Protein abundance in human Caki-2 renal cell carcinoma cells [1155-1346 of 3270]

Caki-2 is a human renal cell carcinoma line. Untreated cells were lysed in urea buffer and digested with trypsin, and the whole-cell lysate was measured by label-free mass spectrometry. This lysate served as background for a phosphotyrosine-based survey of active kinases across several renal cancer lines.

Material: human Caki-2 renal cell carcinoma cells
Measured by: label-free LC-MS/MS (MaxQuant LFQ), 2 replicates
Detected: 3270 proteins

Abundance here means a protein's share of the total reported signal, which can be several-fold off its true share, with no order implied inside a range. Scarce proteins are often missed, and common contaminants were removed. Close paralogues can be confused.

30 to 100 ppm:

| gene | protein |
| --- | --- |
| ABCF1 | ATP-binding cassette sub-family F member 1 |
| ABI1 | Abl interactor 1 |
| ACBD3 | Golgi resident protein GCP60 |
| ACOT13 | Acyl-coenzyme A thioesterase 13 |
| ACOT9 | Acyl-coenzyme A thioesterase 9, mitochondrial |
| AGFG1 | Arf-GAP domain and FG repeat-containing protein 1 |
| AP1B1 | AP-1 complex subunit beta-1 |
| AP1G1 | AP-1 complex subunit gamma-1 |
| AP2A2 | AP-2 complex subunit alpha-2 |
| APEH | Acylamino-acid-releasing enzyme |
| API5 | Apoptosis inhibitor 5 |
| APMAP | Adipocyte plasma membrane-associated protein |
| ARF6 | ADP-ribosylation factor 6 |
| ARL1 | ADP-ribosylation factor-like protein 1 |
| ATP1B3 | Sodium/potassium-transporting ATPase subunit beta-3 |
| ATP5F1D | ATP synthase F(1) complex subunit delta, mitochondrial |
| ATP5PF | ATP synthase peripheral stalk subunit F6, mitochondrial |
| BCCIP | BRCA2 and CDKN1A-interacting protein |
| BID | BH3-interacting domain death agonist |
| BIN1 | Myc box-dependent-interacting protein 1 |
| CAP2 | Adenylyl cyclase-associated protein 2 |
| CCAR1 | Cell division cycle and apoptosis regulator protein 1 |
| CCDC124 | Coiled-coil domain-containing protein 124 |
| CD109 | CD109 antigen |
| CIAPIN1 | Anamorsin |
| CLINT1 | Clathrin interactor 1 |
| COPS2 | COP9 signalosome complex subunit 2 |
| COPS4 | COP9 signalosome complex subunit 4 |
| COPS6 | COP9 signalosome complex subunit 6 |
| COX6B1 | Cytochrome c oxidase subunit 6B1 |
| CPNE3/CPNE5/CPNE2/… | Copine-3 |
| CRYM | Ketimine reductase mu-crystallin |
| CYC1 | Cytochrome c1, heme protein, mitochondrial |
| DDX27 | Probable ATP-dependent RNA helicase DDX27 |
| DHCR24 | Delta(24)-sterol reductase |
| DLAT | Dihydrolipoyllysine-residue acetyltransferase component of pyruvate dehydrogenase complex, mitochondrial |
| DNPEP | Aspartyl aminopeptidase |
| DPP4 | Dipeptidyl peptidase 4 |
| DSG2 | Desmoglein-2 |
| EBNA1BP2 | Probable rRNA-processing protein EBP2 |
| EBP | 3-beta-hydroxysteroid-Delta(8),Delta(7)-isomerase |
| ECPAS | Proteasome adapter and scaffold protein ECM29 |
| EDC4 | Enhancer of mRNA-decapping protein 4 |
| EIF2AK2 | Interferon-induced, double-stranded RNA-activated protein kinase |
| ELAC2 | Zinc phosphodiesterase ELAC protein 2 |
| ENAH/EVL | Protein enabled homolog |
| ERAP1 | Endoplasmic reticulum aminopeptidase 1 |
| ERP44 | Endoplasmic reticulum resident protein 44 |
| FAM98A | Protein FAM98A |
| FAM98B | Protein FAM98B |
| FAT1 | Protocadherin Fat 1 |
| FLOT2 | Flotillin-2 |
| GCLC | Glutamate--cysteine ligase catalytic subunit |
| GDI1 | Rab GDP dissociation inhibitor alpha |
| GFM1 | Elongation factor G, mitochondrial |
| GGCT | Gamma-glutamylcyclotransferase |
| GIPC1/GIPC3 | PDZ domain-containing protein GIPC1 |
| GNAS/GNAL | Guanine nucleotide-binding protein G(s) subunit alpha isoforms short |
| GNS | N-acetylglucosamine-6-sulfatase |
| GPRC5C | G-protein coupled receptor family C group 5 member C |
| GPS1 | COP9 signalosome complex subunit 1 |
| GRB2 | Growth factor receptor-bound protein 2 |
| GRN | Progranulin |
| GTPBP4 | GTP-binding protein 4 |
| H2AC6/H2AC25/H2AC4/… | Histone H2A type 1-C |
| HCFC1 | Host cell factor 1 |
| HDAC1 | Histone deacetylase 1 |
| HKDC1 | Hexokinase HKDC1 |
| HUWE1 | E3 ubiquitin-protein ligase HUWE1 |
| IGF2BP3 | Insulin-like growth factor 2 mRNA-binding protein 3 |
| IKBIP | Inhibitor of nuclear factor kappa-B kinase-interacting protein |
| IMPA1 | Inositol monophosphatase 1 |
| IMPDH1 | Inosine-5'-monophosphate dehydrogenase 1 |
| KIFC1 | Kinesin-like protein KIFC1 |
| LARP1/LARP1B | La-related protein 1 |
| LIG1 | DNA ligase 1 |
| LSM2 | U6 snRNA-associated Sm-like protein LSm2 |
| LSM8 | U6 snRNA-associated Sm-like protein LSm8 |
| LYAR | Cell growth-regulating nucleolar protein |
| LYPLA1 | Acyl-protein thioesterase 1 |
| M6PR | Cation-dependent mannose-6-phosphate receptor |
| MCU | Calcium uniporter protein, mitochondrial |
| MEX3D | RNA-binding protein MEX3D |
| MOB1A | MOB kinase activator 1A |
| MRTO4 | mRNA turnover protein 4 homolog |
| MSH2 | DNA mismatch repair protein Msh2 |
| MTAP | S-methyl-5'-thioadenosine phosphorylase |
| MTDH | Protein LYRIC |
| MTHFD2 | Bifunctional methylenetetrahydrofolate dehydrogenase/cyclohydrolase, mitochondrial |
| MYO6 | Unconventional myosin-VI |
| NAT10 | RNA cytidine acetyltransferase |
| NCAPD2 | Condensin complex subunit 1 |
| NCKAP1/NCKAP1L | Nck-associated protein 1 |
| NDRG1 | Protein NDRG1 |
| NDUFB10 | NADH dehydrogenase [ubiquinone] 1 beta subcomplex subunit 10 |
| NIT2 | Omega-amidase NIT2 |
| NOLC1 | Nucleolar and coiled-body phosphoprotein 1 |
| NPC1 | NPC intracellular cholesterol transporter 1 |
| NPLOC4 | Nuclear protein localization protein 4 homolog |
| NT5DC1 | 5'-nucleotidase domain-containing protein 1 |
| NUFIP2 | FMR1-interacting protein NUFIP2 |
| PABPN1/BCL2L2/PABPN1L | Polyadenylate-binding protein 2 |
| PAIP1 | Polyadenylate-binding protein-interacting protein 1 |
| PARD3 | Partitioning defective 3 homolog |
| PAX8/PAX5 | Paired box protein Pax-8 |
| PDAP1 | 28 kDa heat- and acid-stable phosphoprotein |
| PDHA1/PDHA2 | Pyruvate dehydrogenase E1 component subunit alpha, somatic form, mitochondrial |
| PHF6 | PHD finger protein 6 |
| PHGDH | D-3-phosphoglycerate dehydrogenase |
| PLOD1 | Procollagen-lysine,2-oxoglutarate 5-dioxygenase 1 |
| PLXNB2/PLXNC1 | Plexin-B2 |
| PMPCA | Mitochondrial-processing peptidase subunit alpha |
| PNN | Pinin |
| PNPT1 | Polyribonucleotide nucleotidyltransferase 1, mitochondrial |
| PON2 | Serum paraoxonase/arylesterase 2 |
| POP1 | Ribonucleases P/MRP protein subunit POP1 |
| PPID | Peptidyl-prolyl cis-trans isomerase D |
| PPIL1 | Peptidyl-prolyl cis-trans isomerase-like 1 |
| PRPF6 | Pre-mRNA-processing factor 6 |
| PSMB8 | Proteasome subunit beta type-8 |
| PYCR2 | Pyrroline-5-carboxylate reductase 2 |
| RAB10 | Ras-related protein Rab-10 |
| RAB1A | Ras-related protein Rab-1A |
| RAI14 | Ankycorbin |
| RALB | Ras-related protein Ral-B |
| RBBP9 | Serine hydrolase RBBP9 |
| RBM4 | RNA-binding protein 4 |
| RDX | Radixin |
| RNF213 | E3 ubiquitin-protein ligase RNF213 |
| RNPS1 | RNA-binding protein with serine-rich domain 1 |
| RRAS2 | Ras-related protein R-Ras2 |
| RRM2 | Ribonucleoside-diphosphate reductase subunit M2 |
| RRP1B | Ribosomal RNA processing protein 1 homolog B |
| SART3 | Spliceosome associated factor 3, U4/U6 recycling protein |
| SBDS | Ribosome maturation protein SBDS |
| SCAMP3 | Secretory carrier-associated membrane protein 3 |
| SEC23IP | SEC23-interacting protein |
| SEPHS1 | Selenide, water dikinase 1 |
| SEPTIN11 | Septin-11 |
| SERPINB1/SERPINI2 | Leukocyte elastase inhibitor |
| SF3B6 | Splicing factor 3B subunit 6 |
| SGTA | Small glutamine-rich tetratricopeptide repeat-containing protein alpha |
| SLC16A3 | Monocarboxylate transporter 4 |
| SMC2 | Structural maintenance of chromosomes protein 2 |
| SMC4 | Structural maintenance of chromosomes protein 4 |
| SMU1 | WD40 repeat-containing protein SMU1 |
| SNRNP40 | U5 small nuclear ribonucleoprotein 40 kDa protein |
| SNRPA | U1 small nuclear ribonucleoprotein A |
| SNRPE | Small nuclear ribonucleoprotein E |
| SNX1 | Sorting nexin-1 |
| SNX6/SNX32 | Sorting nexin-6 |
| SPINT2 | Kunitz-type protease inhibitor 2 |
| SPR | Sepiapterin reductase |
| SRM | Spermidine synthase |
| SRP14 | Signal recognition particle 14 kDa protein |
| SRP68 | Signal recognition particle subunit SRP68 |
| SRSF5 | Serine/arginine-rich splicing factor 5 |
| SSR4 | Translocon-associated protein subunit delta |
| STK24 | Serine/threonine-protein kinase 24 |
| STOML2 | Stomatin-like protein 2, mitochondrial |
| SUCLG1 | Succinate--CoA ligase [ADP/GDP-forming] subunit alpha, mitochondrial |
| TAF15 | TATA-binding protein-associated factor 2N |
| TBCB | Tubulin-folding cofactor B |
| TBL3 | Transducin beta-like protein 3 |
| TBRG4 | FAST kinase domain-containing protein 4 |
| TFAM | Transcription factor A, mitochondrial |
| THOP1 | Thimet oligopeptidase |
| TIMM50 | Mitochondrial import inner membrane translocase subunit TIM50 |
| TOMM34 | Mitochondrial import receptor subunit TOM34 |
| TOMM70 | Mitochondrial import receptor subunit TOM70 |
| TP53BP2/PPP1R13B | Apoptosis-stimulating of p53 protein 2 |
| TPD52L1 | Tumor protein D53 |
| TPP2 | Tripeptidyl-peptidase 2 |
| TRMT112 | Multifunctional methyltransferase subunit TRM112-like protein |
| TSFM | Elongation factor Ts, mitochondrial |
| TTLL12 | Tubulin--tyrosine ligase-like protein 12 |
| TXLNA | Alpha-taxilin |
| TXNDC12 | Thioredoxin domain-containing protein 12 |
| UBE2O | (E3-independent) E2 ubiquitin-conjugating enzyme |
| UBQLN1 | Ubiquilin-1 |
| UBTF | Nucleolar transcription factor 1 |
| UFD1 | Ubiquitin recognition factor in ER-associated degradation protein 1 |
| UQCRH | Cytochrome b-c1 complex subunit 6, mitochondrial |
| USP14 | Ubiquitin carboxyl-terminal hydrolase 14 |
| UTRN | Utrophin |
| UXS1 | UDP-glucuronic acid decarboxylase 1 |
| VAPB | Vesicle-associated membrane protein-associated protein B/C |
| VBP1 | Prefoldin subunit 3 |
| VPS29 | Vacuolar protein sorting-associated protein 29 |
| VTA1 | Vacuolar protein sorting-associated protein VTA1 homolog |
| WDR43 | WD repeat-containing protein 43 |
| ZFR | Zinc finger RNA-binding protein |